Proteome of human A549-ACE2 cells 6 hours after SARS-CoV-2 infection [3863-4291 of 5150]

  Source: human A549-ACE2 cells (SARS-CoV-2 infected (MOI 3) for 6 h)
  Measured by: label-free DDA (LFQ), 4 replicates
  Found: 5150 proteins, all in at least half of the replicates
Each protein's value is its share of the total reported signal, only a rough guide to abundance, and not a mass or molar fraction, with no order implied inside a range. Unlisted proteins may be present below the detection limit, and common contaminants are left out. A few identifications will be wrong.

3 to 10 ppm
gene_name,description
AACS,Acetoacetyl-CoA synthetase
AASS,"Alpha-aminoadipic semialdehyde synthase, mitochondrial"
ABI2,Abl interactor 2
ACADS,"Short-chain specific acyl-CoA dehydrogenase, mitochondrial"
ACTR5,Actin-related protein 5
ADD2,Beta-adducin
AFG2B,ATPase family gene 2 protein homolog B
AIF1L,Allograft inflammatory factor 1-like
AKAP13,A-kinase anchor protein 13
AKT2,RAC-beta serine/threonine-protein kinase
ALDH4A1,"Delta-1-pyrroline-5-carboxylate dehydrogenase, mitochondrial"
ALG1,Chitobiosyldiphosphodolichol beta-mannosyltransferase
ANAPC10,Anaphase-promoting complex subunit 10
ANAPC2,Anaphase-promoting complex subunit 2
ANK3,Ankyrin-3
ANKMY2,Ankyrin repeat and MYND domain-containing protein 2
ANKS1A,Ankyrin repeat and SAM domain-containing protein 1A
APTX,Aprataxin
ARAP1,"Arf-GAP with Rho-GAP domain, ANK repeat and PH domain-containing protein 1"
ARHGAP5,Rho GTPase-activating protein 5
ARHGEF18,Rho guanine nucleotide exchange factor 18
ARID1B,AT-rich interactive domain-containing protein 1B
ARMC8,Armadillo repeat-containing protein 8
ARMH3,Armadillo-like helical domain-containing protein 3
ASDURF,ASNSD1 upstream open reading frame protein
ASF1A,Histone chaperone ASF1A
ASPSCR1,Tether containing UBX domain for GLUT4
ASS1,Argininosuccinate synthase
ATG9A,Autophagy-related protein 9A
ATP6V0A2,V-type proton ATPase 116 kDa subunit a 2
BABAM2,BRISC and BRCA1-A complex member 2
BAG4,BAG family molecular chaperone regulator 4
BAZ2A,Bromodomain adjacent to zinc finger domain protein 2A
BCOR,BCL-6 corepressor
BLM,RecQ-like DNA helicase BLM
BLOC1S1,Biogenesis of lysosome-related organelles complex 1 subunit 1
BMI1,Polycomb complex protein BMI-1
BRAP,BRCA1-associated protein
C12orf57,Protein C10
C15orf40,UPF0235 protein C15orf40
C17orf75,Protein Njmu-R1
C1D,Nuclear nucleic acid-binding protein C1D
C1orf122,Uncharacterized protein C1orf122
C1orf52,UPF0690 protein C1orf52
C6orf120,UPF0669 protein C6orf120
C8orf82,UPF0598 protein C8orf82
CACTIN,Splicing factor Cactin
CALCOCO2,Calcium-binding and coiled-coil domain-containing protein 2
CARNMT1,Carnosine N-methyltransferase
CAV2,Caveolin-2
CBL,E3 ubiquitin-protein ligase CBL
CBLL1,E3 ubiquitin-protein ligase Hakai
CBX2,Chromobox protein homolog 2
CCDC117,Coiled-coil domain-containing protein 117
CCDC88A,Girdin
CCDC9,Coiled-coil domain-containing protein 9
CCDC93,Coiled-coil domain-containing protein 93
CD320,CD320 antigen
CDC16,Cell division cycle protein 16 homolog
CDC20,Cell division cycle protein 20 homolog
CDC23,Cell division cycle protein 23 homolog
CDC26,Anaphase-promoting complex subunit CDC26
CDK5RAP1,Mitochondrial tRNA methylthiotransferase CDK5RAP1
CDYL,Chromodomain Y-like protein
CEBPZOS,Protein CEBPZOS
CEPT1,Choline/ethanolaminephosphotransferase 1
CFAP36,Cilia- and flagella-associated protein 36
CHCHD1,Small ribosomal subunit protein mS37
CHCHD6,MICOS complex subunit MIC25
CHEK2,Serine/threonine-protein kinase Chk2
CHTF18,Chromosome transmission fidelity protein 18 homolog
CLP1,Polyribonucleotide 5'-hydroxyl-kinase Clp1
CNOT4,CCR4-NOT transcription complex subunit 4
CNPY3,Protein canopy homolog 3
COG7,Conserved oligomeric Golgi complex subunit 7
COMTD1,Catechol O-methyltransferase domain-containing protein 1
COQ3,"Ubiquinone biosynthesis O-methyltransferase, mitochondrial"
COQ7,"NADPH-dependent 3-demethoxyubiquinone 3-hydroxylase, mitochondrial"
COX7B,"Cytochrome c oxidase subunit 7B, mitochondrial"
CPT1A,"Carnitine O-palmitoyltransferase 1, liver isoform"
CRAT,Carnitine O-acetyltransferase
CRIP2,Cysteine-rich protein 2
CRIPT,Cysteine-rich PDZ-binding protein
CSTF2T,Cleavage stimulation factor subunit 2 tau variant
CTDSPL2,CTD small phosphatase-like protein 2
CTU2,Cytoplasmic tRNA 2-thiolation protein 2
CYFIP2,Cytoplasmic FMR1-interacting protein 2
DCAF8,DDB1- and CUL4-associated factor 8
DCTN5,Dynactin subunit 5
DDA1,DET1- and DDB1-associated protein 1
DEF6,Differentially expressed in FDCP 6 homolog
DENND4C,DENN domain-containing protein 4C
DERL1,Derlin-1
DERL2,Derlin-2
DFFB,DNA fragmentation factor subunit beta
DHODH,"Dihydroorotate dehydrogenase (quinone), mitochondrial"
DIAPH3,Protein diaphanous homolog 3
DIS3L2,DIS3-like exonuclease 2
DNAJC19,Mitochondrial import inner membrane translocase subunit TIM14
DNAJC5,DnaJ homolog subfamily C member 5
DSN1,Kinetochore-associated protein DSN1 homolog
DYNLL2,"Dynein light chain 2, cytoplasmic"
DYRK1A/DYRK1B,Dual specificity tyrosine-phosphorylation-regulated kinase 1A
EAF1,ELL-associated factor 1
EAPP,E2F-associated phosphoprotein
EBF2,Transcription factor COE2
ECE1,Endothelin-converting enzyme 1
EHMT1,Histone-lysine N-methyltransferase EHMT1
EIF4ENIF1,Eukaryotic translation initiation factor 4E transporter
EIPR1,EARP and GARP complex-interacting protein 1
EMC10,ER membrane protein complex subunit 10
EMC6,ER membrane protein complex subunit 6
EMP3,Epithelial membrane protein 3
EMSY,BRCA2-interacting transcriptional repressor EMSY
ENO3,Beta-enolase
ERCC3,General transcription and DNA repair factor IIH helicase/translocase subunit XPB
ERGIC2,Endoplasmic reticulum-Golgi intermediate compartment protein 2
ERI1,3'-5' exoribonuclease 1
ERI3,ERI1 exoribonuclease 3
ERLEC1,Endoplasmic reticulum lectin 1
EZH2,Histone-lysine N-methyltransferase EZH2
F11R,Junctional adhesion molecule A
FAM133B,Protein FAM133B
FAM169A,Soluble lamin-associated protein of 75 kDa
FAM177A1,Protein FAM177A1
FAM241B,Protein FAM241B
FAM32A,Protein FAM32A
FKBP9,Peptidyl-prolyl cis-trans isomerase FKBP9
FNTB,Protein farnesyltransferase subunit beta
FOCAD,Focadhesin
FOXRED1,FAD-dependent oxidoreductase domain-containing protein 1
FRA10AC1,Protein FRA10AC1
FTL,Ferritin light chain
FTSJ1,tRNA (cytidine(32)/guanosine(34)-2'-O)-methyltransferase
G6PC3,Glucose-6-phosphatase 3
GALE,UDP-glucose 4-epimerase
GCAT,"2-amino-3-ketobutyrate coenzyme A ligase, mitochondrial"
GDPD1,Lysophospholipase D GDPD1
GGA2,ADP-ribosylation factor-binding protein GGA2
GLMP,Glycosylated lysosomal membrane protein
GMNN,Geminin
GNAI1,Guanine nucleotide-binding protein G(i) subunit alpha-1
GNB1L,Guanine nucleotide-binding protein subunit beta-like protein 1
GOLGA4,Golgin subfamily A member 4
GOSR1,Golgi SNAP receptor complex member 1
GOSR2,Golgi SNAP receptor complex member 2
GPALPP1,GPALPP motifs-containing protein 1
GPATCH11,G patch domain-containing protein 11
GPN3,GPN-loop GTPase 3
GPX4,Phospholipid hydroperoxide glutathione peroxidase GPX4
GRPEL2,"GrpE protein homolog 2, mitochondrial"
GSKIP,GSK3B-interacting protein
GTPBP6,Putative GTP-binding protein 6
GUSB,Beta-glucuronidase
HEATR5B,HEAT repeat-containing protein 5B
HLCS,Biotin--protein ligase
HMGN4,High mobility group nucleosome-binding domain-containing protein 4
HOXB9,Homeobox protein Hox-B9
HSCB,Iron-sulfur cluster co-chaperone protein HscB
HSF1,Heat shock factor protein 1
HTRA1,Serine protease HTRA1
HTRA2,"Serine protease HTRA2, mitochondrial"
IAH1,Isoamyl acetate-hydrolyzing esterase 1 homolog
ICMT,Protein-S-isoprenylcysteine O-methyltransferase
IMPACT,Protein IMPACT
INIP,SOSS complex subunit C
INTS12,Integrator complex subunit 12
INTS2,Integrator complex subunit 2
INTS4,Integrator complex subunit 4
INTS9,Integrator complex subunit 9
IQGAP3,Ras GTPase-activating-like protein IQGAP3
ISCA1,"Iron-sulfur cluster assembly 1 homolog, mitochondrial"
ISCA2,"Iron-sulfur cluster assembly 2 homolog, mitochondrial"
KAT7,Histone acetyltransferase KAT7
KCTD3,BTB/POZ domain-containing protein KCTD3
KDM2A,Lysine-specific demethylase 2A
KHDC4,KH homology domain-containing protein 4
KHDRBS3,"KH domain-containing, RNA-binding, signal transduction-associated protein 3"
KIAA1143,Uncharacterized protein KIAA1143
KIAA2013,Uncharacterized protein KIAA2013
KIF15,Kinesin-like protein KIF15
KIF1B,Kinesin-like protein KIF1B
KMT2B,Histone-lysine N-methyltransferase 2B
KNSTRN,Small kinetochore-associated protein
KTI12,Protein KTI12 homolog
LMF2,Lipase maturation factor 2
LMO7,LIM domain only protein 7
LRCH3,DISP complex protein LRCH3
LRRC20,Leucine-rich repeat-containing protein 20
LRRC41,Leucine-rich repeat-containing protein 41
LSM7,U6 snRNA-associated Sm-like protein LSm7
LYN,Tyrosine-protein kinase Lyn
LYRM2,LYR motif-containing protein 2
MAEA,E3 ubiquitin-protein transferase MAEA
MAP7,Ensconsin
MAPK9,Mitogen-activated protein kinase 9
MAPT,Microtubule-associated protein tau
MARCHF5,E3 ubiquitin-protein ligase MARCHF5
MCM3AP,Germinal-center associated nuclear protein
MCU,"Calcium uniporter protein, mitochondrial"
MDP1,Magnesium-dependent phosphatase 1
MEA1,Male-enhanced antigen 1
MED14,Mediator of RNA polymerase II transcription subunit 14
MED15,Mediator of RNA polymerase II transcription subunit 15
MED16,Mediator of RNA polymerase II transcription subunit 16
MED17,Mediator of RNA polymerase II transcription subunit 17
MED6,Mediator of RNA polymerase II transcription subunit 6
MED9,Mediator of RNA polymerase II transcription subunit 9
METTL5,rRNA N(6)-adenosine-methyltransferase METTL5
MFN1,Mitofusin-1
MGAT2,"Alpha-1,6-mannosyl-glycoprotein 2-beta-N-acetylglucosaminyltransferase"
MIA2,Melanoma inhibitory activity protein 2
MINDY3,Ubiquitin carboxyl-terminal hydrolase MINDY-3
MIOS,GATOR2 complex protein MIOS
MIS12,Protein MIS12 homolog
MIS18A,Protein Mis18-alpha
MLLT1,Protein ENL
MLLT11,Protein AF1q
MLST8,Target of rapamycin complex subunit LST8
MMP24OS,Protein MMP24OS
MNAT1,CDK-activating kinase assembly factor MAT1
MOCS3,Adenylyltransferase and sulfurtransferase MOCS3
MORC2,ATPase MORC2
MORC3,MORC family CW-type zinc finger protein 3
MRPL52,Large ribosomal subunit protein mL52
MRPS18C,Small ribosomal subunit protein bS18m
MRPS21,Small ribosomal subunit protein bS21m
MRPS33,Small ribosomal subunit protein mS33
MT-ATP8,ATP synthase F(0) complex subunit 8
MT-CYB,Cytochrome b
MT-ND5,NADH-ubiquinone oxidoreductase chain 5
MTFP1,Mitochondrial fission process protein 1
MVB12A,Multivesicular body subunit 12A
MYL6B,Myosin light chain 6B
NAA40,N-alpha-acetyltransferase 40
NCAM1,Neural cell adhesion molecule 1
NCOR1,Nuclear receptor corepressor 1
NDUFA11,NADH dehydrogenase [ubiquinone] 1 alpha subcomplex subunit 11
NDUFA3,NADH dehydrogenase [ubiquinone] 1 alpha subcomplex subunit 3
NDUFC2/NDUFC2-KCTD14,NADH dehydrogenase [ubiquinone] 1 subunit C2
NECTIN2,Nectin-2
NFKB2,Nuclear factor NF-kappa-B p100 subunit
NHEJ1,Non-homologous end-joining factor 1
NIPBL,Nipped-B-like protein
NISCH,Nischarin
NOA1,Nitric oxide-associated protein 1
NR3C1,Glucocorticoid receptor
NRP1,Neuropilin-1
NSRP1,Nuclear speckle splicing regulatory protein 1
NUDT4,Diphosphoinositol polyphosphate phosphohydrolase 2
NUF2,Kinetochore protein Nuf2
OCLN,Occludin
ORC6,Origin recognition complex subunit 6
OTUD4,OTU domain-containing protein 4
OXSM,"3-oxoacyl-[acyl-carrier-protein] synthase, mitochondrial"
PACS1,Phosphofurin acidic cluster sorting protein 1
PARP2,Poly [ADP-ribose] polymerase 2
PCGF6,Polycomb group RING finger protein 6
PCID2,PCI domain-containing protein 2
PDCL,Phosducin-like protein
PDF,"Peptide deformylase, mitochondrial"
PDPK1/PDPK2P,3-phosphoinositide-dependent protein kinase 1
PDZD8,PDZ domain-containing protein 8
PEX3,Peroxisomal biogenesis factor 3
PGGT1B,Geranylgeranyl transferase type-1 subunit beta
PHF8,Histone lysine demethylase PHF8
PLD3,5'-3' exonuclease PLD3
PMF1,Polyamine-modulated factor 1
PML,Protein PML
PNISR,Arginine/serine-rich protein PNISR
PNMA2,Paraneoplastic antigen Ma2
POLB,DNA polymerase beta
POLR1F,DNA-directed RNA polymerase I subunit RPA43
POM121C,Nuclear envelope pore membrane protein POM 121C
POP4,Ribonuclease P protein subunit p29
PPFIBP1,Liprin-beta-1
PPIC,Peptidyl-prolyl cis-trans isomerase C
PPP4R1,Serine/threonine-protein phosphatase 4 regulatory subunit 1
PPP6R2,Serine/threonine-protein phosphatase 6 regulatory subunit 2
PRKAA2,5'-AMP-activated protein kinase catalytic subunit alpha-2
PRMT7,Protein arginine N-methyltransferase 7
PRNP,Major prion protein
PROSER2,Proline and serine-rich protein 2
PRUNE1,Exopolyphosphatase PRUNE1
PTCD1,"Pentatricopeptide repeat-containing protein 1, mitochondrial"
PTGR2,Prostaglandin reductase 2
PURB,Transcriptional regulator protein Pur-beta
QPCTL,Glutaminyl-peptide cyclotransferase-like protein
QSER1,Glutamine and serine-rich protein 1
RAB32,Ras-related protein Rab-32
RABEPK,Rab9 effector protein with kelch motifs
RAD51AP1,RAD51-associated protein 1
RADX,RPA-related protein RADX
RALGAPA1,Ral GTPase-activating protein subunit alpha-1
RANBP10,Ran-binding protein 10
RANBP6,Ran-binding protein 6
RAP1A,Ras-related protein Rap-1A
RAP2B,Ras-related protein Rap-2b
RBM4B,RNA-binding protein 4B
RBP1,Retinol-binding protein 1
RCOR3,REST corepressor 3
RETSAT,"All-trans-retinol 13,14-reductase"
RFX1,MHC class II regulatory factor RFX1
RGPD3,RanBP2-like and GRIP domain-containing protein 3
RHOC,Rho-related GTP-binding protein RhoC
RINT1,RAD50-interacting protein 1
RIOK2,Serine/threonine-protein kinase RIO2
RNF213,E3 ubiquitin-protein ligase RNF213
RNF25,E3 ubiquitin-protein ligase RNF25
RNGTT,mRNA-capping enzyme
RP2,Protein XRP2
RPAIN,RPA-interacting protein
RPAP1,RNA polymerase II-associated protein 1
RPP25L,Ribonuclease P protein subunit p25-like protein
RRAS,Ras-related protein R-Ras
RSRC1,Serine/Arginine-related protein 53
S100A16,Protein S100-A16
SAP30,Histone deacetylase complex subunit SAP30
SCCPDH,Saccharopine dehydrogenase-like oxidoreductase
SCRN2,Secernin-2
SCRN3,Secernin-3
SELENOF,Selenoprotein F
SELENOI,Ethanolaminephosphotransferase 1
SERINC1,Serine incorporator 1
SETD1A,Histone-lysine N-methyltransferase SETD1A
SFT2D3,Vesicle transport protein SFT2C
SFXN4,Sideroflexin-4
SIRT5,"NAD-dependent protein deacylase sirtuin-5, mitochondrial"
SKP2,S-phase kinase-associated protein 2
SLC25A19,Mitochondrial thiamine pyrophosphate carrier
SLC26A2,Sulfate transporter
SLC29A1,Equilibrative nucleoside transporter 1
SLC35B2,Adenosine 3'-phospho 5'-phosphosulfate transporter 1
SLC35E1,Solute carrier family 35 member E1
SLC35F6,Solute carrier family 35 member F6
SLC39A7,Zinc transporter SLC39A7
SLC4A2,Anion exchange protein 2
SLC4A7,Sodium bicarbonate cotransporter 3
SLC7A1,High affinity cationic amino acid transporter 1
SLU7,Pre-mRNA-splicing factor SLU7
SMG1,Serine/threonine-protein kinase SMG1
SMG8,Nonsense-mediated mRNA decay factor SMG8
SMG9,Nonsense-mediated mRNA decay factor SMG9
SNAP47,Synaptosomal-associated protein 47
SP1,Transcription factor Sp1
SPAG5,Sperm-associated antigen 5
SPATS2,Spermatogenesis-associated serine-rich protein 2
SPG21,Maspardin
SPNS1,Protein spinster homolog 1
SPTY2D1,Protein SPT2 homolog
STRIP1,Striatin-interacting protein 1
STX8,Syntaxin-8
SUN2,SUN domain-containing protein 2
SURF2,Surfeit locus protein 2
SYF2,Pre-mRNA-splicing factor SYF2
SYNGR1,Synaptogyrin-1
TAF2,Transcription initiation factor TFIID subunit 2
TAF6L,TAF6-like RNA polymerase II p300/CBP-associated factor-associated factor 65 kDa subunit 6L
TAOK1,Serine/threonine-protein kinase TAO1
TASOR,Protein TASOR
TBC1D10B,TBC1 domain family member 10B
TBC1D23,TBC1 domain family member 23
TBC1D5,TBC1 domain family member 5
TBC1D9B,TBC1 domain family member 9B
TCEAL1,Transcription elongation factor A protein-like 1
TFDP1,Transcription factor Dp-1
TGOLN2,Trans-Golgi network integral membrane protein 2
TGS1,Trimethylguanosine synthase
THEM6,Protein THEM6
THG1L,Probable tRNA(His) guanylyltransferase
THNSL1,Threonine synthase-like 1
THTPA,Thiamine-triphosphatase
TIPIN,TIMELESS-interacting protein
TLK2,Serine/threonine-protein kinase tousled-like 2
TMEM192,Transmembrane protein 192
TMEM30A,Cell cycle control protein 50A
TMEM9,Proton-transporting V-type ATPase complex assembly regulator TMEM9
TMF1,TATA element modulatory factor
TOR1A,Torsin-1A
TRAF6,TNF receptor-associated factor 6
TRAPPC2L,Trafficking protein particle complex subunit 2-like protein
TRAPPC5,Trafficking protein particle complex subunit 5
TRAPPC8,Trafficking protein particle complex subunit 8
TRIM26,Tripartite motif-containing protein 26
TRIP10,Cdc42-interacting protein 4
TRIP11,Thyroid receptor-interacting protein 11
TSC2,Tuberin
TSEN15,tRNA-splicing endonuclease subunit Sen15
TTF2,Transcription termination factor 2
TUBGCP4,Gamma-tubulin complex component 4
TXNDC15,Thioredoxin domain-containing protein 15
UBAC1,Ubiquitin-associated domain-containing protein 1
UBAC2,Ubiquitin-associated domain-containing protein 2
UBAP1,Ubiquitin-associated protein 1
UBE2J1,Ubiquitin-conjugating enzyme E2 J1
UBE2R2,Ubiquitin-conjugating enzyme E2 R2
UBP1,Upstream-binding protein 1
UFSP2,Ufm1-specific protease 2
UQCC1,Ubiquinol-cytochrome c reductase complex assembly factor 1
USP8,Ubiquitin carboxyl-terminal hydrolase 8
UTP23,rRNA-processing protein UTP23 homolog
VCAN,Versican core protein
VCPIP1,Deubiquitinating protein VCPIP1
VPS11,Vacuolar protein sorting-associated protein 11 homolog
VPS13C,Intermembrane lipid transfer protein VPS13C
VPS37B,Vacuolar protein sorting-associated protein 37B
VRK2,Serine/threonine-protein kinase VRK2
WASF1,Actin-binding protein WASF1
WASHC3,WASH complex subunit 3
WASHC4,WASH complex subunit 4
WDFY1,WD repeat and FYVE domain-containing protein 1
WDR54,WD repeat-containing protein 54
WRAP53,Telomerase Cajal body protein 1
XPNPEP3,Xaa-Pro aminopeptidase 3
XPO6,Exportin-6
YBEY,Endoribonuclease YbeY
YIF1B,Protein YIF1B
YOD1,Ubiquitin thioesterase OTU1
YTHDF1,YTH domain-containing family protein 1
ZC3H13,Zinc finger CCCH domain-containing protein 13
ZFAND6,AN1-type zinc finger protein 6
ZFPL1,Zinc finger protein-like 1
ZMIZ1,Zinc finger MIZ domain-containing protein 1
ZMYM3,Zinc finger MYM-type protein 3
ZNF330,Zinc finger protein 330
ZNF593,Zinc finger protein 593
ZNF629,Zinc finger protein 629
ZNF706,Zinc finger protein 706
ZNF830,Zinc finger protein 830